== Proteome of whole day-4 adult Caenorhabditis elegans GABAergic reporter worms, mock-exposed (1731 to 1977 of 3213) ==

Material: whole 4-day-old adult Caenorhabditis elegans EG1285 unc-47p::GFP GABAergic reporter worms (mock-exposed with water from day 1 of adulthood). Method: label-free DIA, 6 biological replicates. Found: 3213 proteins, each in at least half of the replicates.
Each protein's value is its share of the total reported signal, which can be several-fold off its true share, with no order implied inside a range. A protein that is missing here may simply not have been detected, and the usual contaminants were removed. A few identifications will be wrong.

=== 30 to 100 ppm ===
- abcf-3, ABC transporter, class F [Q20306]
- acbp-3, Acyl-CoA-binding protein homolog 3 [Q20507]
- acox-3, Acyl-coenzyme A oxidase acox-3 [Q20992]
- akt-1, Serine/threonine-protein kinase akt-1 [Q17941]
- aman-1, Alpha-mannosidase [Q20829]
- apy-1, Apyrase apy-1 [Q19202]
- arx-7, Actin-related protein 2/3 complex subunit 5 [O61861]
- asns-2, Asparagine synthetase [glutamine-hydrolyzing] [Q21463]
- atx-2, Ataxin-2 homolog [G5ED29]
- bpnt-1, 3'(2'), 5'-BisPhosphate NucleoTidase 1 homolog [Q23493]
- bub-1, Mitotic checkpoint serine/threonine-protein kinase bub-1 [Q21776]
- C01B10.8, Methyltranfer_dom domain-containing protein [Q17539]
- C02F5.3, Uncharacterized GTP-binding protein C02F5.3 [P34280]
- C17H12.8, CUB_2 domain-containing protein [O45078]
- C18E9.2, Translocation protein SEC62 [Q18093]
- C24D10.6, CHCH domain-containing protein [O44133]
- C26B9.5, Serine protease K12H4.7 [Q18198]
- C27H6.8, MYG1 protein C27H6.8 [O17606]
- C32E8.9, Enoyl-CoA hydratase/isomerase family protein [P91130]
- C39B5.5, Cystatin [C2BR91]
- C39H7.1, Protein kinase domain-containing protein [Q18553]
- C42C1.8, MFS domain-containing protein [A3QMB7]
- C45B2.2, Neuropeptide-Like Protein [Q95YC7]
- C47B2.9, S4 domain-containing protein [Q9U3L4]
- C48E7.1, Uncharacterized protein [O02082]
- C49F8.3, DB domain-containing protein [Q18709]
- C56A3.5, FTH domain-containing protein [Q18877]
- cdk-7, Cyclin-dependent kinase 7 [G5EFV5]
- CELE_D2023.6, ABC1 domain-containing protein [O17735]
- CELE_F17C8.9, Aspartate dehydrogenase domain-containing protein [C0P278]
- CELE_F19B6.1, Uridine kinase [H2L2A8]
- CELE_F20D6.11, Rieske domain-containing protein [Q19655]
- CELE_F21C10.10, Precorrin-2 dehydrogenase [Q19660]
- CELE_F38B6.4, Trifunctional purine biosynthetic protein adenosine-3 [Q20143]
- CELE_F40F8.5, Expressed conserved protein [H2L2A0]
- CELE_F41D9.2, DOMON domain-containing protein [A8WFM5]
- CELE_F49E2.2, SH3 domain-containing protein [A6ZJ46]
- CELE_F53B6.4, Major sperm protein [I2HA90]
- CELE_F53H1.4, PHD-type domain-containing protein [O45075]
- CELE_F56B3.11, Mitochondrial import inner membrane translocase subunit Tim21 [Q9TXR7]
- CELE_H05C05.1, RRM domain-containing protein [H2L0A8]
- CELE_H06I04.3, Putative rRNA methyltransferase [Q5CCJ2]
- CELE_H14E04.2, PNP_UDP_1 domain-containing protein [H2L0A4]
- CELE_H17B01.2, Collagen alpha-5(IV) chain [O61209]
- CELE_K03B8.6, Uncharacterized protein [Q21182]
- CELE_K09E2.3, DUF1513 domain-containing protein [Q21392]
- CELE_M01G12.9, Decapping nuclease [O62317]
- CELE_R148.3, DUF2846 domain-containing protein [H2KZA5]
- CELE_R148.5, PID domain-containing protein [H2KZA6]
- CELE_R193.2, VWFA domain-containing protein [Q9N5F6]
- CELE_T01B7.5, Sas10 domain-containing protein [Q22046]
- CELE_T12D8.9, Protein PFC0760c-like [G5EBU8]
- CELE_T21B10.4, Uncharacterized protein [Q22625]
- CELE_T25G3.3, 60S ribosomal export protein NMD3 [Q22792]
- CELE_T28C6.8, Brain protein I3 [Q9XVW9]
- CELE_W01A11.1, Epoxide hydrolase [Q23068]
- CELE_Y38C1AA.7, DUF7087 domain-containing protein [Q9N431]
- CELE_Y45G5AL.1, Late endosomal/lysosomal adaptor and MAPK and MTOR activator 1 [H2L0K4]
- CELE_Y46E12BL.2, NUC173 domain-containing protein [Q965N8]
- CELE_Y48G9A.9, Tyrosine-protein phosphatase [H2KZ95]
- CELE_Y50D4B.4, PAW domain-containing protein [A0A0K3ASH9]
- CELE_Y50D4C.3, Tudor domain-containing protein [Q965Q9]
- CELE_Y53G8B.2, Acyltransferase [Q9N4S3]
- CELE_Y53H1B.2, Slit-like 3 protein [G5EDV7]
- CELE_Y54E10A.6, B3_4 domain-containing protein [Q9N3F2]
- CELE_Y55F3AM.9, Ubiquitin carboxyl-terminal hydrolase [Q9N370]
- CELE_Y55F3AR.2, Thioredoxin domain-containing protein [Q9N357]
- CELE_Y57E12AL.6, Uncharacterized protein [Q9N336]
- CELE_Y66D12A.19, ArgoN domain-containing protein [Q95PZ6]
- CELE_Y71H2AM.20, Serine/threonine-protein phosphatase 2A activator [Q9BL35]
- CELE_ZK856.7, Secreted protein [Q23642]
- CELE_ZK858.7, tRNA (adenine(58)-N(1))-methyltransferase non-catalytic subunit TRM6 [Q94416]
- chin-1, CHImaeriN (Rac-GTPase-activating protein) homolog [Q965N4]
- cht-1, Probable endochitinase [Q11174]
- clec-91, C-type lectin domain-containing protein 91 [Q94417]
- clik-3, CaLponIn-liKe proteins [O61848]
- clk-1, NADPH-dependent 3-demethoxyubiquinone 3-hydroxylase, mitochondrial [P48376]
- cmtr-1, Cap-specific mRNA (nucleoside-2'-O-)-methyltransferase 1 [Q9NAA5]
- coq-8, Atypical kinase coq-8, mitochondrial [Q18486]
- cpf-1, Cleavage stimulation factor 50 kDa subunit [Q19864]
- cpn-4, Calponin-homology (CH) domain-containing protein [O44727]
- cpna-1, Copine family protein 1 [H2KYS8]
- cri-3, Conserved regulator of innate immunity protein 3 [Q21018]
- crls-1, Cardiolipin synthase (CMP-forming) [O01916]
- csnk-1, Casein kinase I gamma [Q8WQ99]
- cutc-1, Copper homeostasis protein cutC homolog [P34630]
- cwf-19L1, CWF19-like protein 1 homolog [O16216]
- cyp-31a2, CYtochrome P450 family [G5EGT6]
- cyp-37b1, CYtochrome P450 family [O17851]
- dao-3, methenyltetrahydrofolate cyclohydrolase [Q21285]
- dcap-1, mRNA-decapping enzyme 1 [Q9N363]
- ddx-23, RNA helicase [Q95QN2]
- deps-1, P-granule-associated protein deps-1 [Q9N303]
- dhs-21, L-xylulose reductase [Q21929]
- dli-1, Dynein light intermediate chain [G5ECK7]
- dnbp-1, SH3 domain-containing protein [G5ECK4]
- dnj-23, J domain-containing protein [Q22751]
- dnj-29, J domain-containing protein [Q9U1V9]
- dnj-7, J domain-containing protein [P91189]
- dnpp-1, Aspartyl aminopeptidase [Q19087]
- dod-24, CUB_2 domain-containing protein [Q9XUH3]
- dohh-1, Deoxyhypusine hydroxylase [Q17949]
- dph-6, Diphthine--ammonia ligase [A0A8S4SQK1]
- dpy-30, Dosage compensation protein dpy-30 [Q10661]
- dylt-1, DYnein Light chain (Tctex type) [Q19416]
- dyrb-1, Dynein light chain roadblock [Q22752]
- edc-3, DFDF domain-containing protein [Q21740]
- efk-1, Eukaryotic elongation factor 2 kinase [O01991]
- egl-30, Guanine nucleotide-binding protein subunit alpha [G5EGU1]
- eif-2bbeta, Eukaryotic Initiation Factor [Q9XWD5]
- eif-2bepsilon, eIF-2B GDP-GTP exchange factor subunit epsilon [Q18994]
- emg-1, Ribosomal RNA small subunit methyltransferase nep-1 [Q9XX15]
- ent-1, Equilibrative Nucleoside Transporter [G5EDJ3]
- eppl-1, Ethanolamine-phosphate phospho-lyase homolog 1 [P91408]
- F42H10.3, LIM and SH3 domain protein F42H10.3 [P34416]
- far-7, Fatty Acid/Retinol binding protein [H2KY95]
- fcp-1, RNA polymerase II subunit A C-terminal domain phosphatase [Q95QG8]
- fln-2, FiLamiN (Actin binding protein) homolog [A0A0K3ASN4]
- gbh-1, Probable gamma-butyrobetaine dioxygenase [Q19000]
- gcs-1, Glutamate--cysteine ligase [Q20117]
- glrx-5, Glutaredoxin domain-containing protein [Q9XTU9]
- gly-3, Polypeptide N-acetylgalactosaminyltransferase 3 [P34678]
- gly-5, Polypeptide N-acetylgalactosaminyltransferase 5 [Q95ZJ1]
- gpa-16, Guanine nucleotide-binding protein alpha-16 subunit [Q9N2V6]
- gtf-2f1, Transcription initiation factor IIF subunit alpha [Q17558]
- gyg-2, GlYcoGenin like [O45819]
- hmg-3, FACT complex subunit ssrp1-B [O01683]
- hrpu-2, Heterogeneous nuclear RibonucleoProtein U [G4SPY0]
- hum-4, Heavy chain, Unconventional Myosin [B6VQ62]
- ifc-1, Intermediate filament protein ifc-1 [O45168]
- ifet-1, Translational repressor ifet-1 [Q20898]
- iffb-1, Eukaryotic translation initiation factor 5B [G5EGT7]
- ifo-1, Intermediate Filament Organize [Q20330]
- imb-2, Importin N-terminal domain-containing protein [A0A131MBF9]
- isw-1, Chromatin-remodeling complex ATPase chain isw-1 [P41877]
- kin-30, Protein kinase domain-containing protein [O17955]
- lact-4, Beta-lactamase domain-containing protein [Q21523]
- lcmt-1, Leucine carboxyl methyltransferase 1 [P46554]
- lec-12, Galectin [A0A0K3AUS0]
- let-418, Protein let-418 [G5EBZ4]
- let-721, Electron transfer flavoprotein-ubiquinone oxidoreductase, mitochondrial [Q11190]
- lgg-1, Protein lgg-1 [Q09490]
- lig-1, DNA ligase 1 [Q27474]
- lim-8, LIM domain family [Q8MNT0]
- lin-40, DIOX_N domain-containing protein [O61907]
- lis-1, Lissencephaly-1 homolog [Q9NDC9]
- mak-2, MAP kinase-activated protein kinase mak-2 [Q965G5]
- mct-4, MFS domain-containing protein [H2L0E5]
- mec-7, Tubulin beta-1 chain [P12456]
- mek-2, Dual specificity mitogen-activated protein kinase kinase mek-2 [Q10664]
- mex-6, Zinc finger protein mex-6 [Q09436]
- misc-1, Mitochondrial 2-oxoglutarate/malate carrier protein [P90992]
- mrp-5, Multidrug resistance-associated protein 5 [G5EE72]
- mrpl-13, Mitochondrial Ribosomal Protein, Large [Q95QL2]
- mrpl-17, 39S ribosomal protein L17, mitochondrial [Q9N3F3]
- mrpl-45, Large ribosomal subunit protein mL45 [Q95Y71]
- mrpl-47, Mitochondrial Ribosomal Protein, Large [Q2L6V1]
- mrpl-9, 39S ribosomal protein L9, mitochondrial [Q95X39]
- mrps-35, MRP-S28 domain-containing protein [Q9NEI6]
- mrps-7, Small ribosomal subunit protein uS7m [Q95Q11]
- msa-1, Microfilaria Surface-Associated protein [P91844]
- mtx-1, Metaxin-1 homolog [O45503]
- mvk-1, MeValonate Kinase [A0A8S4Q9F9]
- nduv-2, Probable NADH dehydrogenase [ubiquinone] flavoprotein 2, mitochondrial [Q20719]
- ndx-6, Putative nudix hydrolase 6 [Q09297]
- nex-2, Annexin [Q27512]
- nhl-2, NHL (Ring finger b-box coiled coil) domain containing [Q19818]
- nkat-3, Aminotran_1_2 domain-containing protein [Q5FC69]
- nlp-40, Neuropeptide-like peptides nlp-40 [Q9N4D8]
- nos-3, Nanos-type domain-containing protein [A0A7R9XLP7]
- nsph-3.2, Nematode Specific Peptide family [Q17633]
- nsun-4, 5-cytosine rRNA methyltransferase nsun-4 [Q95XR2]
- nxt-1, NTF2-related export protein [Q9U757]
- obr-4, Oxysterol-binding protein [O01686]
- pas-6, Proteasome subunit alpha type-1 [O44156]
- pat-3, Integrin beta pat-3 [Q27874]
- pch-2, Putative pachytene checkpoint protein 2 [Q09535]
- pcp-5, Prolyl carboxy peptidase like protein 5 [P34676]
- pfkb-1.1, 6PF2K domain-containing protein [Q9N590]
- pges-2, Prostaglandin E synthase 2 [Q21925]
- pgp-1, Multidrug resistance protein pgp-1 [P34712]
- pgp-2, p-GlycoProtein related [A0A0K3AQN5]
- pho-14, Intestinal acid PHOsphatase [O17373]
- pld-1, Phospholipase [G5EDU3]
- pph-4.1, Serine/threonine-protein phosphatase 4 catalytic subunit 1 [Q9XW79]
- prx-19, Putative peroxisomal biogenesis factor 19 [P34453]
- psf-1, Probable DNA replication complex GINS protein PSF1 [Q22019]
- ptp-2, Tyrosine-protein phosphatase non-receptor type ptp-2 [G5EC24]
- pus-1, PseudoU_synth_1 domain-containing protein [Q9XXN0]
- R12E2.11, Orotate phosphoribosyltransferase [O61790]
- ras-2, GTP binding protein [G5EGA7]
- rbm-26, C3H1-type domain-containing protein [A0A2K5ATS4]
- rnp-1, RNA-binding protein rnp-1 [Q10667]
- rnp-4, RNA-binding protein rnp-4 [Q21832]
- rpoa-1, DNA-directed RNA polymerase subunit [G5ED21]
- rpoa-49, RNA POlymerase I (A) subunit [Q95X83]
- rsbp-1, R-Seven Binding Protein (R7BP) homolog [Q9U379]
- rskn-2, Putative ribosomal protein S6 kinase alpha-2 [Q18846]
- sec-31, WD_REPEATS_REGION domain-containing protein [G5EFY6]
- semo-1, SELENBP1 ortholog with Methanethiol Oxidase activity [Q9XXF9]
- spl-3, Sphingosine Phosphate Lyase [Q966E7]
- ssp-34, Sperm-specific class P protein 34 [Q23246]
- stam-1, Signal transducing adapter molecule 1 [O01498]
- stdh-1, Putative steroid dehydrogenase 1 [Q17703]
- sur-5, Acetoacetyl-CoA synthetase [Q21166]
- swsn-4, SWI/SNF chromatin remodeling complex core catalytic subunit swsn-4 [G5EF53]
- T03F6.3, Glucosamine-6-phosphate deaminase [Q9XVJ2]
- T05G5.5, Uncharacterized protein T05G5.5 [P34558]
- tag-225, Putative metalloproteinase inhibitor tag-225 [Q21265]
- tbb-1, Tubulin beta chain [O17921]
- tbcb-1, Tubulin-specific chaperone B [Q20728]
- tep-1, TEP (ThiolEster containing Protein) [O46015]
- tiar-2, TIA-1/TIAL RNA binding protein homolog [Q9U2F5]
- toca-1, Transducer of Cdc42-dependent actin assembly protein 1 homolog [Q19253]
- tomm-70, Mitochondrial import receptor subunit tomm-70 [Q02335]
- top-1, DNA topoisomerase 1 [O17966]
- tsg-101, Tumor Susceptibility Gene homolog [O76258]
- tsp-8, Tetraspanin [Q19983]
- ttn-1, Titin homolog [G4SLH0]
- ttr-33, Transthyretin-like protein 33 [Q8I7H9]
- ttr-53, TransThyretin-Related family domain [Q22500]
- tut-1, Cytoplasmic tRNA 2-thiolation protein 1 [O76365]
- uaf-1, Splicing factor U2AF 65 kDa subunit [P90978]
- ubc-13, Ubiquitin-conjugating enzyme E2 13 [Q95XX0]
- ufd-2, Ubiquitin conjugation factor E4 ufd-2 [Q09349]
- umps-1, Uridine 5'-monophosphate synthase [G5EDZ2]
- unc-32, V-type proton ATPase 116 kDa subunit a 1 [P30628]
- unc-84, Nuclear migration and anchoring protein unc-84 [Q20745]
- unc-85, Probable histone chaperone asf-1 [Q19326]
- vha-20, Vacuolar H ATPase [Q9XTY9]
- vha-5, V-type proton ATPase 116 kDa subunit a 2 [G5EEK9]
- vps-32.1, Related to yeast Vacuolar Protein Sorting factor [Q18886]
- vwa-8, VWFA domain-containing protein [Q19346]
- wago-4, Argonaute protein wago-4 [O62275]
- xrn-1, 5'-3' exoribonuclease 1 [Q9BHK7]
- Y39B6A.33, Ribosome biogenesis protein NOP53 [Q9NEU5]
- Y48B6A.1, Ribosome biogenesis protein BOP1 homolog [Q9U2A9]
- Y54E10A.10, Ribosome production factor 2 homolog [Q9N3F0]
- Y54F10AM.8, Putative phospholipase B-like 3 [Q9BL07]
- Y71F9B.2, Phosphatidate cytidylyltransferase, mitochondrial [Q9N4G7]
- ZC412.3, Uncharacterized protein ZC412.3 [Q23307]
- zfr-1, DZF domain-containing protein [E9RKC7]
- ZK1236.5, Uncharacterized protein ZK1236.5 [P34621]
- ZK512.2, Probable ATP-dependent RNA helicase DDX55 homolog [P34640]
- ZK632.4, Probable mannose-6-phosphate isomerase [P34650]
- ztf-4, RRM domain-containing protein [Q9TZI2]
- zwl-1, Protein zwilch homolog [Q95XP9]